## COPZ1 Coatomer subunit zeta-1 in Bos taurus [P35604]

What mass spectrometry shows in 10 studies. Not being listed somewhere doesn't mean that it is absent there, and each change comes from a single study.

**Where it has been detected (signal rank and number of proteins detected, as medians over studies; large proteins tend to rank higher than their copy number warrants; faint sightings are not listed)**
submandibular gland  no. 290 of 3100 (1 study)
4-6 cell embryo  no. 500 of 1600 (1 study)
8-12 cell embryo  no. 530 of 1600 (1 study)
embryo  no. 570 of 1700 (1 study)
anterior pituitary  no. 1200 of 3800 (1 study)
endometrial epithelial cells  no. 810 of 1700 (1 study)
corpus luteum  no. 840 of 1700 (1 study)
granulosa cells  no. 1300 of 4100 (1 study)
cumulus cells  no. 980 of 2100 (1 study)
blastocyst  no. 1100 of 2000 (1 study)
testis  no. 2000 of 4400 (1 study)
kidney  no. 2400 of 5200 (1 study)

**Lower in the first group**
estrous cycle day 8-12 vs day 5-7 [corpus luteum of German Fleckvieh dairy cows]: 1.5x (n=8)